## Peptidase S9, prolyl oligopeptidase (MSMEG_4633) in Mycolicibacterium smegmatis

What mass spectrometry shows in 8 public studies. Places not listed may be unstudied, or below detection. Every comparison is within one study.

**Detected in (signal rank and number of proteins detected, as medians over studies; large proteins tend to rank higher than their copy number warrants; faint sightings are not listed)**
cultured cells [#890 of 2800 (7 studies, 350 to 1100)]

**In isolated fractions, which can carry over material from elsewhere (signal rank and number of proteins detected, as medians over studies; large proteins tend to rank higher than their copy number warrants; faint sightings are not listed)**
cultured cells, soluble fraction [#240 of 1600 (1 study)]
cultured cells, ribosomes [#770 of 3100 (1 study)]